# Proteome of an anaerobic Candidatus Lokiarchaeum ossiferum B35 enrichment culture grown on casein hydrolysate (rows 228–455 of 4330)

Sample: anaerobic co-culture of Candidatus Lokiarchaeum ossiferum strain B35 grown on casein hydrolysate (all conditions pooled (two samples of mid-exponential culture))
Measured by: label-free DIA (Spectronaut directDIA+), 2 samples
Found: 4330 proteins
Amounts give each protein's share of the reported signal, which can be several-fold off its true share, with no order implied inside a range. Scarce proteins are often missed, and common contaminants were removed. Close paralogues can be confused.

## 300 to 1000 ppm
BGHNGLKD00664 (Manganese-dependent inorganic pyrophosphatase)
BGHNGLKD01030 (hypothetical protein)
BGHNGLKD02088 (50S ribosomal protein L11)
BGHNGLKD02089 (50S ribosomal protein L1)
BGHNGLKD03443 (hypothetical protein)
BGHNGLKD03473 (50S ribosomal protein L22)
BGHNGLKD03476 (50S ribosomal protein L23)
BGHNGLKD03480 (Elongation factor G)
DGCBBPAI00029 (Anaerobic glycerol-3-phosphate dehydrogenase subunit A)
DGCBBPAI00064 (hypothetical protein)
DGCBBPAI00121 (Pyridoxine 5'-phosphate synthase)
DGCBBPAI00127 (Chaperone SurA)
DGCBBPAI00130 (Glycine--tRNA ligase alpha subunit)
DGCBBPAI00131 (Glycine--tRNA ligase beta subunit)
DGCBBPAI00200 (Ion-translocating oxidoreductase complex subunit B)
DGCBBPAI00204 (Isoleucine--tRNA ligase)
DGCBBPAI00207 (Periplasmic)
DGCBBPAI00211 (Periplasmic)
DGCBBPAI00220 (Aminomethyltransferase)
DGCBBPAI00227 (Bifunctional PGK/TIM)
DGCBBPAI00238 (RNA polymerase-binding transcription factor CarD)
DGCBBPAI00241 (Ribose-phosphate pyrophosphokinase)
DGCBBPAI00280 (Iron-sulfur cluster carrier protein)
DGCBBPAI00304 (LL-diaminopimelate aminotransferase)
DGCBBPAI00317 (hypothetical protein)
DGCBBPAI00456 (Glyceraldehyde-3-phosphate dehydrogenase A)
DGCBBPAI00467 (Alanine dehydrogenase)
DGCBBPAI00505 (Translation initiation factor IF-2)
DGCBBPAI00509 (30S ribosomal protein S15)
DGCBBPAI00510 (Polyribonucleotide nucleotidyltransferase)
DGCBBPAI00514 (hypothetical protein)
DGCBBPAI00518 (Cytosol aminopeptidase)
DGCBBPAI00526 (3-isopropylmalate dehydratase small subunit)
DGCBBPAI00527 (3-isopropylmalate dehydratase large subunit)
DGCBBPAI00528 (2-isopropylmalate synthase)
DGCBBPAI00533 (DNA-binding protein HU)
DGCBBPAI00539 (hypothetical protein)
DGCBBPAI00543 (hypothetical protein)
DGCBBPAI00575 (Adenosylhomocysteinase)
DGCBBPAI00583 (hypothetical protein)
DGCBBPAI00613 (Bifunctional purine biosynthesis protein PurH)
DGCBBPAI00616 (hypothetical protein)
DGCBBPAI00623 (Na(+)-translocating ferredoxin:NAD(+) oxidoreductase complex subunit B)
DGCBBPAI00626 (Ion-translocating oxidoreductase complex subunit G)
DGCBBPAI00628 (Ion-translocating oxidoreductase complex subunit C)
DGCBBPAI00637 (Ion-translocating oxidoreductase complex subunit B)
DGCBBPAI00644 (Isocitrate dehydrogenase)
DGCBBPAI00645 (hypothetical protein)
DGCBBPAI00680 (Phosphoribosylamine--glycine ligase)
DGCBBPAI00683 (Glutamate-1-semialdehyde 2,1-aminomutase)
DGCBBPAI00781 (NAD(P)-specific glutamate dehydrogenase)
DGCBBPAI00788 (hypothetical protein)
DGCBBPAI00791 (Serine--tRNA ligase)
DGCBBPAI00814 (DNA gyrase subunit B)
DGCBBPAI00867 (hypothetical protein)
DGCBBPAI00894 (hypothetical protein)
DGCBBPAI00954 (putative branched-chain-amino-acid aminotransferase)
DGCBBPAI00969 (hypothetical protein)
DGCBBPAI01039 (putative glycine dehydrogenase (decarboxylating) subunit 2)
DGCBBPAI01040 (putative glycine dehydrogenase (decarboxylating) subunit 1)
DGCBBPAI01137 (hypothetical protein)
DGCBBPAI01157 (Peptidyl-prolyl cis-trans isomerase C)
DGCBBPAI01314 (ATP-dependent Clp protease proteolytic subunit)
DGCBBPAI01322 (30S ribosomal protein S11)
DGCBBPAI01329 (50S ribosomal protein L18)
DGCBBPAI01330 (50S ribosomal protein L6)
DGCBBPAI01347 (Elongation factor G)
DGCBBPAI01356 (hypothetical protein)
DGCBBPAI01381 (Carboxy-terminal processing protease CtpA)
DGCBBPAI01411 (hypothetical protein)
DGCBBPAI01422 (hypothetical protein)
DGCBBPAI01452 (hypothetical protein)
DGCBBPAI01459 (Glyceraldehyde-3-phosphate dehydrogenase)
DGCBBPAI01461 (Anaerobic sulfite reductase subunit A)
DGCBBPAI01464 (Ion-translocating oxidoreductase complex subunit B)
DGCBBPAI01490 (50S ribosomal protein L28)
DGCBBPAI01494 (3-oxoacyl-[acyl-carrier-protein] synthase 3)
DGCBBPAI01502 (Riboflavin biosynthesis protein RibBA)
DGCBBPAI01504 (Transcription antitermination protein NusB)
DGCBBPAI01537 (GTP-binding protein TypA/BipA)
DGCBBPAI01542 (Long-chain fatty acid transport protein)
DGCBBPAI01545 (UTP--glucose-1-phosphate uridylyltransferase)
DGCBBPAI01563 (hypothetical protein)
DGCBBPAI01570 (hypothetical protein)
DGCBBPAI01620 (30S ribosomal protein S2)
DGCBBPAI01638 (Putative mycofactocin radical SAM maturase MftC)
DGCBBPAI01644 (hypothetical protein)
DGCBBPAI01657 (50S ribosomal protein L19)
DGCBBPAI01715 (Formate dehydrogenase subunit beta)
DGCBBPAI01782 (GTP cyclohydrolase FolE2)
DGCBBPAI01783 (Putative nickel-responsive regulator)
DGCBBPAI01849 (ATP synthase gamma chain)
DGCBBPAI01851 (ATP synthase epsilon chain)
DGCBBPAI01853 (hypothetical protein)
DGCBBPAI01863 (Tungstate-binding protein TupA)
DGCBBPAI01880 (Siroheme synthase)
DGCBBPAI01943 (Glutamine--tRNA ligase)
DGCBBPAI02033 (3-hydroxyacyl-[acyl-carrier-protein] dehydratase FabZ)
DGCBBPAI02034 (UDP-3-O-acylglucosamine N-acyltransferase)
DGCBBPAI02037 (Outer membrane protein assembly factor BamA)
DGCBBPAI02053 (Protein SlyX)
DGCBBPAI02089 (30S ribosomal protein S9)
DGCBBPAI02094 (Aspartyl/glutamyl-tRNA(Asn/Gln) amidotransferase subunit B)
DGCBBPAI02114 (hypothetical protein)
DGCBBPAI02125 (Phosphoribosylaminoimidazole-succinocarboxamide synthase)
DGCBBPAI02126 (Enoyl-[acyl-carrier-protein] reductase)
DGCBBPAI02141 (Formate-dependent phosphoribosylglycinamide formyltransferase)
DGCBBPAI02151 (Transketolase 1)
DGCBBPAI02172 (Glutamate--tRNA ligase)
DGCBBPAI02210 (Fumarate reductase iron-sulfur subunit)
DGCBBPAI02211 (Fumarate reductase flavoprotein subunit)
DGCBBPAI02221 (DNA-directed RNA polymerase subunit beta')
DGCBBPAI02222 (DNA-directed RNA polymerase subunit beta)
DGCBBPAI02264 (Spore protein SP21)
DGCBBPAI02272 (Tyrosine--tRNA ligase)
DGCBBPAI02289 (Glycerophosphodiester phosphodiesterase, periplasmic)
DGCBBPAI02472 (Formate dehydrogenase subunit alpha)
DGCBBPAI02607 (GMP synthase [glutamine-hydrolyzing])
DGCBBPAI02612 (Phosphoribosyl isomerase A)
DGCBBPAI02621 (hypothetical protein)
DGCBBPAI02626 (Uracil phosphoribosyltransferase)
DGCBBPAI02663 (hypothetical protein)
DGCBBPAI02693 (L-cystine-binding protein FliY)
DGCBBPAI02700 (Iron-sulfur cluster carrier protein)
DGCBBPAI02701 (Hydrogenase maturation factor HypB)
DGCBBPAI02725 (putative phosphite transport system-binding protein PtxB)
DGCBBPAI02739 (DNA-binding transcriptional regulator NtrC)
DGCBBPAI02764 (dITP/XTP pyrophosphatase)
DGCBBPAI02781 (hypothetical protein)
DGCBBPAI02792 (putative FAD-linked oxidoreductase)
DGCBBPAI02794 (Phosphate acetyltransferase)
DGCBBPAI02801 (2-hydroxy-3-oxopropionate reductase)
DGCBBPAI02829 (Phosphoribosylformylglycinamidine synthase subunit PurL)
DGCBBPAI02853 (Ribose import binding protein RbsB)
DGCBBPAI02862 (Adenylosuccinate lyase)
DGCBBPAI02897 (Menaquinone reductase, molybdopterin-binding-like subunit)
DGCBBPAI02898 (Menaquinone reductase, iron-sulfur cluster-binding subunit)
DGCBBPAI02980 (Dihydroorotate dehydrogenase B (NAD(+)), electron transfer subunit)
DGCBBPAI03045 (Aspartate-semialdehyde dehydrogenase)
DGCBBPAI03099 ((S)-2-hydroxypropylphosphonic acid epoxidase)
DGCBBPAI03104 (Thiol peroxidase)
DGCBBPAI03147 (Alanine--tRNA ligase)
DGCBBPAI03167 (hypothetical protein)
DGCBBPAI03306 (Hydroxylamine reductase)
GNAMCCOK00030 (hypothetical protein)
GNAMCCOK00076 (3-isopropylmalate dehydratase large subunit)
GNAMCCOK00083 (Tungsten-containing aldehyde ferredoxin oxidoreductase)
GNAMCCOK00156 (30S ribosomal protein S10)
GNAMCCOK00183 (Formate dehydrogenase subunit beta)
GNAMCCOK00189 (hypothetical protein)
GNAMCCOK00314 (hypothetical protein)
GNAMCCOK00334 (Crotonobetainyl-CoA reductase)
GNAMCCOK00404 (Vitamin B12 import ATP-binding protein BtuD)
GNAMCCOK00455 (hypothetical protein)
GNAMCCOK00576 (Trehalose/maltose import ATP-binding protein MalK)
GNAMCCOK00621 (Adenylosuccinate synthetase, organellar chromatophore)
GNAMCCOK00629 (Fructose-bisphosphate aldolase class 2)
GNAMCCOK00720 (Crotonobetainyl-CoA reductase)
GNAMCCOK00738 (Chromosome partition protein Smc)
GNAMCCOK00760 (Trehalose/maltose import ATP-binding protein MalK)
GNAMCCOK01004 (hypothetical protein)
GNAMCCOK01218 (hypothetical protein)
GNAMCCOK01311 (hypothetical protein)
GNAMCCOK01324 (L-rhamnose 1-dehydrogenase (NADP(+)))
GNAMCCOK01380 (hypothetical protein)
GNAMCCOK01457 (Adenylate kinase)
GNAMCCOK01575 (hypothetical protein)
GNAMCCOK01581 (Aspartate carbamoyltransferase)
GNAMCCOK01695 (hypothetical protein)
GNAMCCOK01699 (hypothetical protein)
GNAMCCOK01718 (hypothetical protein)
GNAMCCOK01720 (putative protein)
GNAMCCOK02062 (Glyoxylate reductase)
GNAMCCOK02189 (hypothetical protein)
GNAMCCOK02307 (Ketoisovalerate oxidoreductase subunit VorA)
GNAMCCOK02309 (Pyruvate/ketoisovalerate oxidoreductases common subunit gamma)
GNAMCCOK02393 (hypothetical protein)
GNAMCCOK02411 (3-ketoacyl-CoA thiolase)
GNAMCCOK02440 (Ketoisovalerate oxidoreductase subunit VorA)
GNAMCCOK02449 (putative aminomethyltransferase)
GNAMCCOK02455 (Tetrahedral aminopeptidase)
GNAMCCOK02468 (Proteasome subunit beta)
GNAMCCOK02568 (hypothetical protein)
GNAMCCOK02572 (Ribonuclease PH)
GNAMCCOK02605 (Leucyl aminopeptidase)
GNAMCCOK02609 (Glutamate mutase sigma subunit)
GNAMCCOK02610 (hypothetical protein)
GNAMCCOK02613 (L-lysine 2,3-aminomutase)
GNAMCCOK02623 (Glutamate-1-semialdehyde 2,1-aminomutase)
GNAMCCOK02748 (50S ribosomal protein L4)
GNAMCCOK02749 (50S ribosomal protein L3)
GNAMCCOK02756 (Aspartate carbamoyltransferase regulatory chain)
GNAMCCOK02828 (hypothetical protein)
GNAMCCOK02839 (hypothetical protein)
GNAMCCOK02863 (hypothetical protein)
GNAMCCOK02875 (hypothetical protein)
GNAMCCOK02904 (Pyruvate synthase subunit PorA)
GNAMCCOK02905 (hypothetical protein)
GNAMCCOK02927 (hypothetical protein)
GNAMCCOK02953 (hypothetical protein)
GNAMCCOK03043 (Protein translocase subunit SecY)
GNAMCCOK03201 (Leucyl aminopeptidase)
GNAMCCOK03308 (hypothetical protein)
GNAMCCOK03404 (hypothetical protein)
GNAMCCOK03491 (Acetyl-coenzyme A synthetase)
GNAMCCOK03573 (Cell division coordinator CpoB)
GNAMCCOK03579 (30S ribosomal protein S5)
GNAMCCOK03586 (50S ribosomal protein L5)
GNAMCCOK03590 (30S ribosomal protein S17)
GNAMCCOK03652 (hypothetical protein)
GNAMCCOK03971 (hypothetical protein)
GNAMCCOK04070 (hypothetical protein)
GNAMCCOK04080 (DNA-directed RNA polymerase subunit D)
GNAMCCOK04087 (Thermosome subunit alpha)
GNAMCCOK04242 (50S ribosomal protein L11)
GNAMCCOK04255 (hypothetical protein)
GNAMCCOK04362 (ADP-L-glycero-D-manno-heptose-6-epimerase)
GNAMCCOK04396 (Histidinol-phosphate aminotransferase)
GNAMCCOK04432 (hypothetical protein)
GNAMCCOK04457 (hypothetical protein)
GNAMCCOK04482 (hypothetical protein)
GNAMCCOK04498 (hypothetical protein)
GNAMCCOK04597 (hypothetical protein)
GNAMCCOK04659 (H(2)/formate:CoB-CoM heterodisulfide,ferredoxin reductase subunit A)
GNAMCCOK04711 ([LysW]-aminoadipate semialdehyde/glutamate semialdehyde transaminase)
GNAMCCOK04714 (hypothetical protein)
GNAMCCOK04768 (hypothetical protein)
GNAMCCOK05051 (Indolepyruvate oxidoreductase subunit IorA)